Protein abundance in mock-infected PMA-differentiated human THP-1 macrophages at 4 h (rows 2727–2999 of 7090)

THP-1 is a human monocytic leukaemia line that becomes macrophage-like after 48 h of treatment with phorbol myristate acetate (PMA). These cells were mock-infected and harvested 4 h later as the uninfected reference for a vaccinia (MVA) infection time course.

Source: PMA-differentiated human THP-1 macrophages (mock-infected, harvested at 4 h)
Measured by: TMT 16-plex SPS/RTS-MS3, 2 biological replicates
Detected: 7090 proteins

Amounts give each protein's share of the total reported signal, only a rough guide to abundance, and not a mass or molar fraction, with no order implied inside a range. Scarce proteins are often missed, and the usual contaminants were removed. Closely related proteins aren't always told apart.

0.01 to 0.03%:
{"gene": "AAAS", "name": "Aladin"}
{"gene": "ABCD1", "name": "ATP-binding cassette sub-family D member 1"}
{"gene": "ABHD14B", "name": "Putative protein-lysine deacylase ABHD14B"}
{"gene": "ACACB", "name": "Acetyl-CoA carboxylase 2"}
{"gene": "ANKRD17", "name": "Ankyrin repeat domain-containing protein 17"}
{"gene": "AP3S1", "name": "AP-3 complex subunit sigma-1"}
{"gene": "APAF1", "name": "Apoptotic protease-activating factor 1"}
{"gene": "ARB2A", "name": "Cotranscriptional regulator ARB2A"}
{"gene": "ARHGAP25", "name": "Rho GTPase-activating protein 25"}
{"gene": "ARHGEF12", "name": "Rho guanine nucleotide exchange factor 12"}
{"gene": "ARMC6", "name": "Armadillo repeat-containing protein 6"}
{"gene": "ARPC1A", "name": "Actin-related protein 2/3 complex subunit 1A"}
{"gene": "ATG12", "name": "Ubiquitin-like protein ATG12"}
{"gene": "BACH1", "name": "Transcription regulator protein BACH1"}
{"gene": "CAPZA2", "name": "F-actin-capping protein subunit alpha-2"}
{"gene": "CBLB", "name": "E3 ubiquitin-protein ligase CBL-B"}
{"gene": "CCDC25", "name": "Coiled-coil domain-containing protein 25"}
{"gene": "CCDC86", "name": "Coiled-coil domain-containing protein 86"}
{"gene": "CCPG1", "name": "Cell cycle progression protein 1"}
{"gene": "CDC23", "name": "Cell division cycle protein 23 homolog"}
{"gene": "CHD9", "name": "Chromodomain-helicase-DNA-binding protein 9"}
{"gene": "COG4", "name": "Conserved oligomeric Golgi complex subunit 4"}
{"gene": "CTBP2", "name": "C-terminal-binding protein 2"}
{"gene": "CTNNBL1", "name": "Beta-catenin-like protein 1"}
{"gene": "CTTN", "name": "Src substrate cortactin"}
{"gene": "CWC22", "name": "Pre-mRNA-splicing factor CWC22 homolog"}
{"gene": "CYBB", "name": "NADPH oxidase 2"}
{"gene": "DCTN3", "name": "Dynactin subunit 3"}
{"gene": "DCTN6", "name": "Dynactin subunit 6"}
{"gene": "DERA", "name": "Deoxyribose-phosphate aldolase"}
{"gene": "DGKZ", "name": "Diacylglycerol kinase zeta"}
{"gene": "DIP2B", "name": "Disco-interacting protein 2 homolog B"}
{"gene": "DNAJC9", "name": "DnaJ homolog subfamily C member 9"}
{"gene": "DPYSL3", "name": "Dihydropyrimidinase-related protein 3"}
{"gene": "DUSP3", "name": "Dual specificity protein phosphatase 3"}
{"gene": "DYNC1LI2", "name": "Cytoplasmic dynein 1 light intermediate chain 2"}
{"gene": "EIF2B2", "name": "Translation initiation factor eIF2B subunit beta"}
{"gene": "ERGIC3", "name": "Endoplasmic reticulum-Golgi intermediate compartment protein 3"}
{"gene": "FAM120B", "name": "Constitutive coactivator of peroxisome proliferator-activated receptor gamma"}
{"gene": "FDPS", "name": "Farnesyl pyrophosphate synthase"}
{"gene": "FHIP2B", "name": "FHF complex subunit HOOK-interacting protein 2B"}
{"gene": "FLNA", "name": "Filamin-A"}
{"gene": "GIMAP8", "name": "GTPase IMAP family member 8"}
{"gene": "GMPR2", "name": "GMP reductase 2"}
{"gene": "GNL3L", "name": "Guanine nucleotide-binding protein-like 3-like protein"}
{"gene": "GOLIM4", "name": "Golgi integral membrane protein 4"}
{"gene": "GOLPH3", "name": "Golgi phosphoprotein 3"}
{"gene": "GPSM1", "name": "G-protein-signaling modulator 1"}
{"gene": "GRN", "name": "Progranulin"}
{"gene": "GSK3B", "name": "Glycogen synthase kinase-3 beta"}
{"gene": "HAGH", "name": "Hydroxyacylglutathione hydrolase, mitochondrial"}
{"gene": "HECTD3", "name": "E3 ubiquitin-protein ligase HECTD3"}
{"gene": "HECTD4", "name": "Probable E3 ubiquitin-protein ligase HECTD4"}
{"gene": "HMGN5", "name": "High mobility group nucleosome-binding domain-containing protein 5"}
{"gene": "HSPBP1", "name": "Hsp70-binding protein 1"}
{"gene": "IGFBP3", "name": "Insulin-like growth factor-binding protein 3"}
{"gene": "INSR", "name": "Insulin receptor"}
{"gene": "INTS6", "name": "Integrator complex subunit 6"}
{"gene": "ITFG1", "name": "T-cell immunomodulatory protein"}
{"gene": "JUNB", "name": "Transcription factor JunB"}
{"gene": "KIF14", "name": "Kinesin-like protein KIF14"}
{"gene": "LAT2", "name": "Linker for activation of T-cells family member 2"}
{"gene": "LDLRAP1", "name": "Low density lipoprotein receptor adapter protein 1"}
{"gene": "LRRC8A", "name": "Volume-regulated anion channel subunit LRRC8A"}
{"gene": "MAP3K20", "name": "Mitogen-activated protein kinase kinase kinase 20"}
{"gene": "MAPK13", "name": "Mitogen-activated protein kinase 13"}
{"gene": "MCCC1", "name": "Methylcrotonoyl-CoA carboxylase subunit alpha, mitochondrial"}
{"gene": "MCU", "name": "Calcium uniporter protein, mitochondrial"}
{"gene": "METTL13", "name": "eEF1A lysine and N-terminal methyltransferase"}
{"gene": "MMS19", "name": "MMS19 nucleotide excision repair protein homolog"}
{"gene": "MRPL12", "name": "Large ribosomal subunit protein bL12m"}
{"gene": "MRPL37", "name": "Large ribosomal subunit protein mL37"}
{"gene": "MRPL45", "name": "Large ribosomal subunit protein mL45"}
{"gene": "MRPS10", "name": "Small ribosomal subunit protein uS10m"}
{"gene": "MRPS27", "name": "Small ribosomal subunit protein mS27"}
{"gene": "MTMR9", "name": "Myotubularin-related protein 9"}
{"gene": "MTPAP", "name": "Poly(A) RNA polymerase, mitochondrial"}
{"gene": "NCK2", "name": "Cytoplasmic protein NCK2"}
{"gene": "NDUFS2", "name": "NADH dehydrogenase [ubiquinone] iron-sulfur protein 2, mitochondrial"}
{"gene": "NEDD4", "name": "E3 ubiquitin-protein ligase NEDD4"}
{"gene": "NF2", "name": "Merlin"}
{"gene": "NFRKB", "name": "Nuclear factor related to kappa-B-binding protein"}
{"gene": "NLRX1", "name": "NLR family member X1"}
{"gene": "NOC2L", "name": "Nucleolar complex protein 2 homolog"}
{"gene": "NRBF2", "name": "Nuclear receptor-binding factor 2"}
{"gene": "NSD3", "name": "Histone-lysine N-methyltransferase NSD3"}
{"gene": "NSUN5", "name": "28S rRNA (cytosine-C(5))-methyltransferase"}
{"gene": "NT5C2", "name": "Cytosolic purine 5'-nucleotidase"}
{"gene": "NTPCR", "name": "Cancer-related nucleoside-triphosphatase"}
{"gene": "NUBP2", "name": "Cytosolic Fe-S cluster assembly factor NUBP2"}
{"gene": "OSBPL1A", "name": "Oxysterol-binding protein-related protein 1"}
{"gene": "PDIA5", "name": "Protein disulfide-isomerase A5"}
{"gene": "PHC2", "name": "Polyhomeotic-like protein 2"}
{"gene": "PHPT1", "name": "14 kDa phosphohistidine phosphatase"}
{"gene": "PHYKPL", "name": "5-phosphohydroxy-L-lysine phospho-lyase"}
{"gene": "PIBF1", "name": "Progesterone-induced-blocking factor 1"}
{"gene": "PIN4", "name": "Peptidyl-prolyl cis-trans isomerase NIMA-interacting 4"}
{"gene": "PLS1", "name": "Plastin-1"}
{"gene": "POLR3B", "name": "DNA-directed RNA polymerase III subunit RPC2"}
{"gene": "PPIP5K2", "name": "Inositol hexakisphosphate and diphosphoinositol-pentakisphosphate kinase 2"}
{"gene": "PPP3CA", "name": "Protein phosphatase 3 catalytic subunit alpha"}
{"gene": "PRPSAP1", "name": "Phosphoribosyl pyrophosphate synthase-associated protein 1"}
{"gene": "PSMB3", "name": "Proteasome subunit beta type-3"}
{"gene": "PSMB5", "name": "Proteasome subunit beta type-5"}
{"gene": "PSMD10", "name": "26S proteasome non-ATPase regulatory subunit 10"}
{"gene": "PTCD1", "name": "Pentatricopeptide repeat-containing protein 1, mitochondrial"}
{"gene": "RHOT2", "name": "Mitochondrial Rho GTPase 2"}
{"gene": "RND3", "name": "Rho-related GTP-binding protein RhoE"}
{"gene": "RPS15", "name": "Small ribosomal subunit protein uS19"}
{"gene": "RRP1", "name": "Ribosomal RNA processing protein 1 homolog A"}
{"gene": "RTN4", "name": "Reticulon-4"}
{"gene": "SEPSECS", "name": "O-phosphoseryl-tRNA(Sec) selenium transferase"}
{"gene": "SF3B6", "name": "Splicing factor 3B subunit 6"}
{"gene": "SIKE1", "name": "Suppressor of IKBKE 1"}
{"gene": "SLC25A10", "name": "Mitochondrial dicarboxylate carrier"}
{"gene": "SLC25A6", "name": "ADP/ATP translocase 3"}
{"gene": "SLC4A1AP", "name": "Kanadaptin"}
{"gene": "SLC9A1", "name": "Sodium/hydrogen exchanger 1"}
{"gene": "SLX9", "name": "Ribosome biogenesis protein SLX9 homolog"}
{"gene": "SMARCD2", "name": "SWI/SNF-related matrix-associated actin-dependent regulator of chromatin subfamily D member 2"}
{"gene": "SMARCE1", "name": "SWI/SNF-related matrix-associated actin-dependent regulator of chromatin subfamily E member 1"}
{"gene": "SNX14", "name": "Sorting nexin-14"}
{"gene": "SRSF4", "name": "Serine/arginine-rich splicing factor 4"}
{"gene": "SUMO3", "name": "Small ubiquitin-related modifier 3"}
{"gene": "TAB1", "name": "TGF-beta-activated kinase 1 and MAP3K7-binding protein 1"}
{"gene": "TACO1", "name": "Translational activator of cytochrome c oxidase 1"}
{"gene": "TBCB", "name": "Tubulin-folding cofactor B"}
{"gene": "TGFBRAP1", "name": "Transforming growth factor-beta receptor-associated protein 1"}
{"gene": "THYN1", "name": "Thymocyte nuclear protein 1"}
{"gene": "TMTC1", "name": "Protein O-mannosyl-transferase TMTC1"}
{"gene": "TRAPPC9", "name": "Trafficking protein particle complex subunit 9"}
{"gene": "TTC39C", "name": "Tetratricopeptide repeat protein 39C"}
{"gene": "UAP1", "name": "UDP-N-acetylhexosamine pyrophosphorylase"}
{"gene": "USP16", "name": "Ubiquitin carboxyl-terminal hydrolase 16"}
{"gene": "UVRAG", "name": "UV radiation resistance-associated gene protein"}
{"gene": "VIRMA", "name": "Protein virilizer homolog"}
{"gene": "ZC3H13", "name": "Zinc finger CCCH domain-containing protein 13"}
{"gene": "ZC3H18", "name": "Zinc finger CCCH domain-containing protein 18"}
{"gene": "ZFAND5", "name": "AN1-type zinc finger protein 5"}
{"gene": "ZFC3H1", "name": "Zinc finger C3H1 domain-containing protein"}
{"gene": "ZNF687", "name": "Zinc finger protein 687"}

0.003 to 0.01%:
{"gene": "AAMP", "name": "Angio-associated migratory cell protein"}
{"gene": "ABCD3", "name": "ATP-binding cassette sub-family D member 3"}
{"gene": "ADAM10", "name": "Disintegrin and metalloproteinase domain-containing protein 10"}
{"gene": "ANKLE2", "name": "Ankyrin repeat and LEM domain-containing protein 2"}
{"gene": "ARHGEF18", "name": "Rho guanine nucleotide exchange factor 18"}
{"gene": "ARID3A", "name": "AT-rich interactive domain-containing protein 3A"}
{"gene": "ARMC9", "name": "LisH domain-containing protein ARMC9"}
{"gene": "ATG5", "name": "Autophagy protein 5"}
{"gene": "AVEN", "name": "Cell death regulator Aven"}
{"gene": "BAG1", "name": "BAG family molecular chaperone regulator 1"}
{"gene": "BPNT2", "name": "Golgi-resident adenosine 3',5'-bisphosphate 3'-phosphatase"}
{"gene": "BRCC3", "name": "Lys-63-specific deubiquitinase BRCC36"}
{"gene": "C1orf50", "name": "Uncharacterized protein C1orf50"}
{"gene": "C1orf52", "name": "UPF0690 protein C1orf52"}
{"gene": "CAPNS1", "name": "Calpain small subunit 1"}
{"gene": "CBS", "name": "Cystathionine beta-synthase"}
{"gene": "CBX1", "name": "Chromobox protein homolog 1"}
{"gene": "CCDC93", "name": "Coiled-coil domain-containing protein 93"}
{"gene": "CCZ1B", "name": "Vacuolar fusion protein CCZ1 homolog B"}
{"gene": "CEBPB", "name": "CCAAT/enhancer-binding protein beta"}
{"gene": "CEP250", "name": "Centrosome-associated protein CEP250"}
{"gene": "CGAS", "name": "Cyclic GMP-AMP synthase"}
{"gene": "CHD1", "name": "Chromodomain-helicase-DNA-binding protein 1"}
{"gene": "CHML", "name": "Rab proteins geranylgeranyltransferase component A 2"}
{"gene": "CHMP2B", "name": "Charged multivesicular body protein 2b"}
{"gene": "CHMP5", "name": "Charged multivesicular body protein 5"}
{"gene": "CHP1", "name": "Calcineurin B homologous protein 1"}
{"gene": "CLPTM1", "name": "Putative lipid scramblase CLPTM1"}
{"gene": "CNOT2", "name": "CCR4-NOT transcription complex subunit 2"}
{"gene": "COMMD9", "name": "COMM domain-containing protein 9"}
{"gene": "CSTF2", "name": "Cleavage stimulation factor subunit 2"}
{"gene": "CYC1", "name": "Cytochrome c1, heme protein, mitochondrial"}
{"gene": "CZIB", "name": "CXXC motif containing zinc binding protein"}
{"gene": "DCP2", "name": "m7GpppN-mRNA hydrolase"}
{"gene": "DDX31", "name": "ATP-dependent DNA helicase DDX31"}
{"gene": "DHX57", "name": "Putative ATP-dependent RNA helicase DHX57"}
{"gene": "DLGAP4", "name": "Disks large-associated protein 4"}
{"gene": "DNAJC1", "name": "DnaJ homolog subfamily C member 1"}
{"gene": "DNMT3A", "name": "DNA (cytosine-5)-methyltransferase 3A"}
{"gene": "DUSP23", "name": "Dual specificity protein phosphatase 23"}
{"gene": "ECD", "name": "Protein ecdysoneless homolog"}
{"gene": "EIPR1", "name": "EARP and GARP complex-interacting protein 1"}
{"gene": "ELAC2", "name": "Zinc phosphodiesterase ELAC protein 2"}
{"gene": "EMILIN2", "name": "EMILIN-2"}
{"gene": "ERCC4", "name": "DNA repair endonuclease XPF"}
{"gene": "ERLEC1", "name": "Endoplasmic reticulum lectin 1"}
{"gene": "FASTKD2", "name": "FAST kinase domain-containing protein 2, mitochondrial"}
{"gene": "FHIP2A", "name": "FHF complex subunit HOOK interacting protein 2A"}
{"gene": "FKBP8", "name": "Peptidyl-prolyl cis-trans isomerase FKBP8"}
{"gene": "GDF15", "name": "Growth/differentiation factor 15"}
{"gene": "GIT2", "name": "ARF GTPase-activating protein GIT2"}
{"gene": "GLE1", "name": "mRNA export factor GLE1"}
{"gene": "GLTP", "name": "Glycolipid transfer protein"}
{"gene": "GMPPB", "name": "Mannose-1-phosphate guanylyltransferase catalytic subunit beta"}
{"gene": "GPAT3", "name": "Glycerol-3-phosphate acyltransferase 3"}
{"gene": "GPC4", "name": "Glypican-4"}
{"gene": "HIF1AN", "name": "Hypoxia-inducible factor 1-alpha inhibitor"}
{"gene": "HIKESHI", "name": "Protein Hikeshi"}
{"gene": "HS2ST1", "name": "Heparan sulfate 2-O-sulfotransferase 1"}
{"gene": "HSPA6", "name": "Heat shock 70 kDa protein 6"}
{"gene": "HTATIP2", "name": "Protein HTATIP2"}
{"gene": "IL18", "name": "Interleukin-18"}
{"gene": "IL4I1", "name": "L-amino-acid oxidase"}
{"gene": "INTS11", "name": "Integrator complex subunit 11"}
{"gene": "INTS9", "name": "Integrator complex subunit 9"}
{"gene": "ITGA2", "name": "Integrin alpha-2"}
{"gene": "IVNS1ABP", "name": "Influenza virus NS1A-binding protein"}
{"gene": "JARID2", "name": "Protein Jumonji"}
{"gene": "KDM4A", "name": "Lysine-specific demethylase 4A"}
{"gene": "KIF1B", "name": "Kinesin-like protein KIF1B"}
{"gene": "LNPK", "name": "Endoplasmic reticulum junction formation protein lunapark"}
{"gene": "LSG1", "name": "Large subunit GTPase 1 homolog"}
{"gene": "MAP7D1", "name": "MAP7 domain-containing protein 1"}
{"gene": "MICU2", "name": "Calcium uptake protein 2, mitochondrial"}
{"gene": "MIX23", "name": "Protein MIX23"}
{"gene": "MRPL47", "name": "Large ribosomal subunit protein uL29m"}
{"gene": "MRPS31", "name": "Small ribosomal subunit protein mS31"}
{"gene": "NCAPG2", "name": "Condensin-2 complex subunit G2"}
{"gene": "NCBP3", "name": "Nuclear cap-binding protein subunit 3"}
{"gene": "NCS1", "name": "Neuronal calcium sensor 1"}
{"gene": "NDC1", "name": "Nucleoporin NDC1"}
{"gene": "NMD3", "name": "60S ribosomal export protein NMD3"}
{"gene": "NOB1", "name": "RNA-binding protein NOB1"}
{"gene": "NPC1", "name": "NPC intracellular cholesterol transporter 1"}
{"gene": "NUDT9", "name": "ADP-ribose pyrophosphatase, mitochondrial"}
{"gene": "OGFRL1", "name": "Opioid growth factor receptor-like protein 1"}
{"gene": "PAIP1", "name": "Polyadenylate-binding protein-interacting protein 1"}
{"gene": "PGP", "name": "Glycerol-3-phosphate phosphatase"}
{"gene": "PLXND1", "name": "Plexin-D1"}
{"gene": "PNISR", "name": "Arginine/serine-rich protein PNISR"}
{"gene": "POGZ", "name": "Pogo transposable element with ZNF domain"}
{"gene": "PRRC2B", "name": "Protein PRRC2B"}
{"gene": "PTK2", "name": "Focal adhesion kinase 1"}
{"gene": "PTPRJ", "name": "Receptor-type tyrosine-protein phosphatase eta"}
{"gene": "PURA", "name": "Transcriptional activator protein Pur-alpha"}
{"gene": "RAB2B", "name": "Ras-related protein Rab-2B"}
{"gene": "RAB39A", "name": "Ras-related protein Rab-39A"}
{"gene": "RAB5B", "name": "Ras-related protein Rab-5B"}
{"gene": "RAD23A", "name": "UV excision repair protein RAD23 homolog A"}
{"gene": "RANBP3", "name": "Ran-binding protein 3"}
{"gene": "RAPGEF6", "name": "Rap guanine nucleotide exchange factor 6"}
{"gene": "RBM5", "name": "RNA-binding protein 5"}
{"gene": "RDH11", "name": "Retinol dehydrogenase 11"}
{"gene": "RDH13", "name": "Retinol dehydrogenase 13"}
{"gene": "RNF214", "name": "RING finger protein 214"}
{"gene": "RPS6KA6", "name": "Ribosomal protein S6 kinase alpha-6"}
{"gene": "RRP15", "name": "RRP15-like protein"}
{"gene": "SCAF8", "name": "SR-related and CTD-associated factor 8"}
{"gene": "SCLY", "name": "Selenocysteine lyase"}
{"gene": "SEPHS1", "name": "Selenide, water dikinase 1"}
{"gene": "SEPTIN5", "name": "Septin-5"}
{"gene": "SERPINB9", "name": "Serpin B9"}
{"gene": "SH2B3", "name": "SH2B adapter protein 3"}
{"gene": "SLC20A1", "name": "Sodium-dependent phosphate transporter 1"}
{"gene": "SLFN11", "name": "Schlafen family member 11"}
{"gene": "SMNDC1", "name": "Survival of motor neuron-related-splicing factor 30"}
{"gene": "SNF8", "name": "Vacuolar-sorting protein SNF8"}
{"gene": "SNX27", "name": "Sorting nexin-27"}
{"gene": "TARBP1", "name": "tRNA (guanosine(18)-2'-O)-methyltransferase TARBP1"}
{"gene": "THOC6", "name": "THO complex subunit 6"}
{"gene": "THUMPD2", "name": "U6 snRNA (guanine-N(2))-methyltransferase THUMPD2"}
{"gene": "TMED9", "name": "Transmembrane emp24 domain-containing protein 9"}
{"gene": "TMX2", "name": "Thioredoxin-related transmembrane protein 2"}
{"gene": "TNPO3", "name": "Transportin-3"}
{"gene": "TOLLIP", "name": "Toll-interacting protein"}
{"gene": "TOM1", "name": "Target of Myb1 membrane trafficking protein"}
{"gene": "TRIM4", "name": "E3 ubiquitin-protein ligase TRIM4"}
{"gene": "TUT4", "name": "Terminal uridylyltransferase 4"}
{"gene": "TXNDC11", "name": "Thioredoxin domain-containing protein 11"}
{"gene": "UBE3B", "name": "Ubiquitin-protein ligase E3B"}
{"gene": "VPS8", "name": "Vacuolar protein sorting-associated protein 8 homolog"}
{"gene": "ZFP91", "name": "E3 ubiquitin-protein ligase ZFP91"}